## Ago1 Protein argonaute-1 in Mus musculus [Q8CJG1]

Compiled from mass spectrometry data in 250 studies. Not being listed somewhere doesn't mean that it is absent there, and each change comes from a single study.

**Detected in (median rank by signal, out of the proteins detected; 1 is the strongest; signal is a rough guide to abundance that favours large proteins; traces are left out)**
• IMG microglial cells  rank 1000 of 8100 (1 study)
• kidney glomerulus  rank 1300 of 8800 (1 study)
• neocortex  rank 1000 of 5100 (1 study)
• reticulocytes  rank 650 of 2000 (1 study)
• thoracic aorta  rank 1400 of 7900 (1 study)
• spleen B cells  rank 1300 of 5900 (2 studies, 1100 to 1400)
• naive CD4+ T cells  rank 1100 of 4200 (2 studies, 640 to 1500)
• activated B cells  rank 1500 of 7800 (2 studies, 850 to 2200)
• neural retina  rank 1500 of 6200 (2 studies, 1400 to 1600)
• naive CD8+ T cells  rank 1300 of 4700 (2 studies, 990 to 1700)
• embryonic cerebral cortex  rank 1500 of 6200 (2 studies, 1500 to 1600)
• cortical neurons (Mus musculus with West Nile virus)  rank 1400 of 4800 (1 study)
• large intestine  rank 1800 of 7300 (1 study)
• B cells  rank 1800 of 6800 (2 studies, 1400 to 2100)
• cortical projection neurons  rank 860 of 1400 (1 study)
• pancreatic islets  rank 2200 of 8400 (3 studies, 1600 to 3100)
• cortical cultures  rank 1600 of 4200 (1 study)
• quadriceps muscle  rank 1400 of 3100 (1 study)
• gonadal adipose tissue  rank 2000 of 6400 (1 study)
• microglia  rank 2000 of 6100 (8 studies, middle half 1900 to 2800)
• inhibitory forebrain neurons  rank 1600 of 3800 (1 study)
• embryo head  rank 2300 of 7400 (1 study)
• astrocytes  rank 2200 of 6100 (1 study)
• thymus  rank 2400 of 7800 (3 studies, 2300 to 2800)
• glomeruli  rank 2800 of 9700 (1 study)
• pancreatic epithelial cells  rank 2100 of 5400 (1 study)
• forebrain  rank 2500 of 7600 (1 study)
• cortical cultures (Mus musculus with Human alphaherpesvirus 1)  rank 1900 of 4100 (1 study)
• lung  rank 2400 of 6300 (13 studies, middle half 1700 to 2900)
• brain endothelial cells  rank 2400 of 6400 (2 studies, 2200 to 2700)
• cortical neurons  rank 2300 of 5800 (6 studies, 1400 to 3500)
• testis  rank 2900 of 8400 (3 studies, 2800 to 5500)
• LM3 cells  rank 2400 of 5800 (1 study)
• muscle stem cells  rank 2400 of 5900 (2 studies, 1300 to 3500)
• hippocampal graft (Homo sapiens with Mus musculus)  rank 2800 of 7600 (1 study)
• marginal zone B cells  rank 2300 of 4900 (1 study)
• splenic marginal zone B cells  rank 2300 of 4900 (1 study)
• cerebellum  rank 2600 of 6600 (5 studies, 2200 to 3100)
• retina  rank 2300 of 4800 (7 studies, 1600 to 2600)
• cardiomyocytes  rank 2500 of 5500 (1 study)
• glomerulus  rank 2700 of 6300 (3 studies, 2500 to 3400)
• midbrain  rank 2400 of 5100 (1 study)
• T cells  rank 2800 of 6800 (2 studies, 2700 to 2900)
• primary neurons  rank 3300 of 9200 (1 study)
• forebrain excitatory neurons  rank 2400 of 4700 (1 study)
• spleen  rank 3000 of 7400 (8 studies, middle half 2200 to 3600)
• cerebral cortex  rank 2900 of 6800 (7 studies, 1200 to 3400)
• Th2 cells  rank 3000 of 7200 (2 studies, 2200 to 3900)
• CD4+ T cells  rank 3000 of 7100 (4 studies, 1800 to 3100)
• neuroblastoma tumor  rank 3300 of 8200 (2 studies, 2900 to 3800)
• subcutaneous white adipose tissue  rank 3100 of 7100 (2 studies, 1900 to 4400)
• stomach  rank 3300 of 7700 (3 studies, 1800 to 4800)
• bone marrow-derived macrophages  rank 3000 of 6300 (3 studies, 2600 to 3300)
• spinal cord macrophages  rank 3500 of 8400 (1 study)
• right ventricle  rank 2700 of 4900 (1 study)
• alveolar type 2 cells  rank 2300 of 3700 (1 study)
• hippocampus  rank 2800 of 5300 (19 studies, middle half 2500 to 3300)
• brain  rank 3200 of 6800 (16 studies, middle half 2900 to 3900)
• activated CD4+ T cells  rank 2700 of 4600 (2 studies, 2300 to 3000)
• striatum  rank 3200 of 6500 (5 studies, 2400 to 4200)
• colon  rank 3900 of 9400 (2 studies, 3700 to 4000)
• Th17 cells  rank 3100 of 6000 (1 study)
• CD8+ T cells  rank 3300 of 6800 (8 studies, middle half 2600 to 3900)
• mesangial cells  rank 2400 of 3500 (1 study)
• thalamus  rank 3800 of 8800 (1 study)
• bone marrow inflammatory monocytes  rank 3300 of 6700 (1 study)
• podocytes  rank 3500 of 7400 (1 study)
• natural killer cells  rank 2800 of 4600 (1 study)
• embryonic stem cells  rank 3300 of 6400 (8 studies, middle half 3000 to 3500)
• cultured microglia  rank 3400 of 7000 (1 study)
• liver endothelial cells  rank 2700 of 4100 (1 study)
• prefrontal cortex  rank 3300 of 6300 (2 studies, 2500 to 4100)
• liver  rank 3300 of 6300 (32 studies, middle half 2800 to 3800)
• left ventricle  rank 2900 of 4700 (2 studies, 2800 to 2900)
• bone marrow  rank 3700 of 7600 (2 studies, 2000 to 5400)
• nucleus accumbens  rank 3100 of 5400 (1 study)
• hypothalamus  rank 3600 of 7100 (3 studies, 2700 to 4800)
• kidney  rank 3400 of 6300 (12 studies, middle half 2600 to 4100)
• hepatocytes  rank 3100 of 4900 (2 studies, 2200 to 4000)
• small intestine  rank 3500 of 6000 (2 studies, 2500 to 4400)
• nucleus pulposus  rank 2900 of 4300 (1 study)
• posterior presomitic mesoderm  rank 3800 of 7400 (1 study)
• blood progenitor cells  rank 4100 of 8300 (1 study)
• distal colon  rank 3500 of 6000 (1 study)
• colon (Mus musculus with Citrobacter rodentium)  rank 3100 of 4700 (1 study)
• hippocampal neurons  rank 3900 of 7300 (2 studies, 3500 to 4300)
• lymph node T cells  rank 3800 of 7000 (1 study)
• ovary  rank 3900 of 6900 (2 studies, 3300 to 4400)
• anterior presomitic mesoderm  rank 4000 of 7500 (1 study)
• heart  rank 3300 of 4800 (5 studies, 1400 to 4100)
• embryonic fibroblasts  rank 4200 of 8000 (6 studies, 3100 to 6000)
• preosteoclasts  rank 3600 of 5600 (1 study)
• NIH-3T3 cells  rank 3900 of 6200 (2 studies, 3200 to 4500)
• jejunum  rank 4300 of 7600 (2 studies, 2000 to 6700)
• fibroblasts  rank 4400 of 7900 (1 study)
• proximal colon  rank 3800 of 5900 (1 study)
• peritoneal macrophages  rank 4100 of 6800 (1 study)
• BV-2 cells  rank 3900 of 6100 (2 studies, 3800 to 4000)
• ileum  rank 3900 of 6100 (1 study)
• tenocytes  rank 4000 of 6200 (1 study)
• adipose tissue  rank 4100 of 6500 (1 study)
• somites  rank 4400 of 7500 (1 study)
• kidney tubules  rank 4000 of 6100 (2 studies, 3600 to 4500)
• liver sinusoidal endothelial cells  rank 4200 of 6500 (1 study)
• lung fibroblasts  rank 4400 of 7100 (1 study)
• head  rank 4000 of 5800 (1 study)
• subcutaneous adipose tissue  rank 5000 of 8700 (1 study)
• brown adipose tissue  rank 4500 of 7000 (2 studies, 3800 to 5200)
• visceral adipose tissue  rank 5100 of 8700 (1 study)
• intestine  rank 4900 of 8000 (1 study)
• C2C12 cells  rank 4800 of 7200 (1 study)
• gonadal white adipocytes  rank 4900 of 7600 (1 study)
• intestinal epithelial cells  rank 4900 of 7300 (1 study)
• colon epithelial cells  rank 5200 of 7700 (1 study)
• MIN6 cells  rank 5500 of 8300 (1 study)

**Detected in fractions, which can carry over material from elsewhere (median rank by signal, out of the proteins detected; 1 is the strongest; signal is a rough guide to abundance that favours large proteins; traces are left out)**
• neocortex, polysomes  rank 340 of 2000 (1 study)
• retina, membranes  rank 640 of 4200 (1 study)
• brain, nucleus  rank 900 of 3100 (1 study)
• bone marrow, cytoplasm  rank 1900 of 7300 (1 study)

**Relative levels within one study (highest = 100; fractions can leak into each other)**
• microglia 100, cultured microglia 55, BV-2 cells 3
• liver 100, brain 68, kidney 48
• heart 100, lung 89, spleen 66, large intestine 65, down to kidney 40
• fractions of neural stem cells: cytosol 100, whole 57, nucleus 35
• cerebellum 100, olfactory bulb 82, frontal cortex 55, tectum 52, down to septum 41

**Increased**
• MYCi361 vs untreated, both activated, in primary B cells from mouse lymph nodes: 1.8x (n=3)
• Igf2 GGCT motif deletion vs wild type, in C2C12 mouse myoblast cell lysates: 1.5x
• mTOR inhibitor (48 h) vs untreated, in mouse E14 embryonic stem cells: 2.4x (n=3)
• 120 h vs 0 h, in mouse embryonic stem cell-derived gastruloids: 1.7x (n=3)
• 72 h vs 0 h, in mouse embryonic stem cell-derived gastruloids: 1.7x (n=3)
• 96 h vs 0 h, in mouse embryonic stem cell-derived gastruloids: 1.6x (n=3)
• day 21 vs day 7 of osteogenic differentiation, in matrix vesicles isolated from extracellular matrix of MC3T3-E1 mouse osteoblast cultures: 1.6x (n=3)
• tirapazamine-resistant subline (kept in 5 µM tirapazamine) vs parental line, in mouse MH22a hepatoma cells: 1.9x (n=3)
• 4 weeks vs 1 week of age, in spleen of C57BL/6J mice: 2.2x (n=10)

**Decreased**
• LPS + IL-4 stimulation vs naive, in primary B cells from mouse lymph nodes, activated in culture: 2.8x (n=3)
• activated vs naive, in primary B cells from mouse lymph nodes: 3.5x (n=3)
• LPS and IL-4 (24 h) vs naive, in CD19+ B cells sorted from lymph nodes of adult C57BL/6 mice: 1.9x (n=3)
• TLR9 ligand added vs none, in wild-type B cells stimulated with anti-IgM and anti-CD40, in splenic CD23+ B cells from mice, purified and stimulated in vitro: 1.5x (n=4)
• TLR9 ligand added vs none, in Rock1 knockout B cells stimulated with anti-IgM and anti-CD40, in splenic CD23+ B cells from mice, purified and stimulated in vitro: 1.4x (n=4)
• anti-CD40 + IL-4 (40 h) vs naive, in B cells purified from lymph nodes of adult C57BL/6 mice: 3.7x (n=3)
• anti-IgM (40 h) vs naive, in B cells purified from lymph nodes of adult C57BL/6 mice: 2.6x (n=3)
• anti-IgM + anti-CD40 (40 h) vs naive, in B cells purified from lymph nodes of adult C57BL/6 mice: 3.2x (n=3)
• anti-IgM + anti-CD40 + IL-4 (40 h) vs naive, in B cells purified from lymph nodes of adult C57BL/6 mice: 3.8x (n=3)
• anti-IgM + IL-4 (40 h) vs naive, in B cells purified from lymph nodes of adult C57BL/6 mice: 3.7x (n=3)
• CD3/CD28 stimulation for 48 h vs not stimulated, Foxk1 knockout, in CD8+ T cells from wild-type mice: 3.3x (n=4)
• high-fat diet-induced obesity vs chow-fed control, in inguinal white adipose tissue of adult male C57BL/6J mice: 2.7x (n=5)
• wild-type Citrobacter rodentium infection vs uninfected, in intestinal epithelial cells isolated from the colon of mice: 1.6x (n=2)
• 30% caloric restriction vs ad libitum feeding, both with vehicle, in kidney of adult male C57Bl6 mice: quantified only in ad libitum (n=5)
• fast food-mimicking diet vs low-fat diet, both at 22 °C for 16 weeks, in liver of adult male mice: 1.8x (n=6)
• 24 h activation with anti-CD3/CD28 vs resting, young mice, in naive CD4+ T cells purified from spleens of mice: 2.4x (n=3)
• beta-cell Vps41 knockout vs floxed control, in pancreatic islets of female mice: 1.6x (n=3)
• early pachytene vs zygotene spermatocytes, in sorted male germ cells from mouse testis: 1.8x (n=3)
• cold (5 °C) vs thermoneutral (30 °C), 3 weeks, in subcutaneous white adipose tissue of male C57BL/6J mice: 1.6x (n=5)

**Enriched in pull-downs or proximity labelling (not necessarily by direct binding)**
• HA ribosome pull-down vs control without HA, after transverse aortic constriction, in TRAP eluates from hearts of RiboTag mice: quantified only in TAC HA (n=4)
• B2 SINE 5' fragment RNA pull-down vs biotin-only pull-down, in sciatic nerve axoplasm of mice, pulled down with biotinylated RNA: 5.4x (n=3)
• B2 SINE 3' fragment RNA pull-down vs biotin-only pull-down, in sciatic nerve axoplasm of mice, pulled down with biotinylated RNA: 4.4x (n=3)

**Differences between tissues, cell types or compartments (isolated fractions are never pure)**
• isolated brain endothelial cells vs full brain tissue, in Mus musculus: 2.8x higher (n=4)
• cerebellum vs frontal cortex, in Mus musculus: 1.8x higher (n=8)
• kidney vs brain, in Mus musculus: 1.4x lower (n=2)
• liver vs brain, in Mus musculus: 1.4x higher (n=2)
• nucleus vs whole cell input, in mouse neural stem cells: 1.7x lower (n=4)
• nucleus vs cytosol, in mouse neural stem cells: 2.9x lower (n=4)
• thymus vs spleen, in Mus musculus: 1.5x lower (n=3)